# Effect of insulin pre-perfusion on rat right atrial metabolites after ex vivo ischemia–reperfusion

Isolated rat hearts perfused with glucose-containing buffer received insulin for 30 minutes before 25 minutes of no-flow ischemia and 30 minutes of reperfusion, and were compared with hearts that underwent the same ischemia and reperfusion without insulin. Insulin stimulates glucose uptake and its phosphorylation to glucose 6-phosphate, which feeds glycolysis, glycogen synthesis and the pentose phosphate pathway. In this model insulin pre-treatment protected the atria against ischemia-induced fibrillation, but the protection persisted when glucose was replaced by pyruvate or 2-deoxyglucose, so the authors considered it unlikely to depend on changes in glucose metabolism.

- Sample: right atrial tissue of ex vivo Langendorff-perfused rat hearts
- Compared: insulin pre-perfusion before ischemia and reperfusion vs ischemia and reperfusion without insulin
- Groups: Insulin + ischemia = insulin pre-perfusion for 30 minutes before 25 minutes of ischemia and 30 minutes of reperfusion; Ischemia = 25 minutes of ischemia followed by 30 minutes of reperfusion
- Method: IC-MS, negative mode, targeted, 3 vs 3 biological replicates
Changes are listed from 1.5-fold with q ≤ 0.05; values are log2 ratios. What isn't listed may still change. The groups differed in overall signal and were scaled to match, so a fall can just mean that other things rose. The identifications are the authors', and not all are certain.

Of 114 compounds tested, 10 were higher and 3 lower in “Insulin + ischemia” than in “Ischemia”.

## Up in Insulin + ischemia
- 6-Phosphogluconic acid; +4.2, 3/3 agree
- Glucose 6-phosphate; +3.6, 3/3 agree
- Fructose 6-phosphate; +3.6, 3/3 agree
- Erythrose 4-phosphate; +2.7, 3/3 agree
- Mannose 6-phosphate; +2.6, 3/3 agree
- Fructose 1,6-bisphosphate; +2.3, 3/3 agree
- Glucose 1,6-bisphosphate; +2.3, 3/3 agree
- Ureidosuccinic acid; +2.1, 3/3 agree
- Fructose 1-phosphate; +1.7, 3/3 agree
- Glucose 1-phosphate; +1.5, 3/3 agree

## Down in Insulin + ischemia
- 2-Methylglutaric acid; -3.3, 3/3 agree
- Homocysteinesulfinic acid; -1.4, 3/3 agree
- gamma-Glutamyltaurine; -1.2, 3/3 agree

The increases are dominated by phosphorylated sugars (glucose 6-phosphate, fructose 6-phosphate, fructose 1,6-bisphosphate, glucose 1-phosphate) and the pentose phosphate intermediates 6-phosphogluconate and erythrose 4-phosphate. This fits greater glucose entry and phosphorylation under insulin, which restores most of these intermediates to or above the levels of hearts never made ischemic.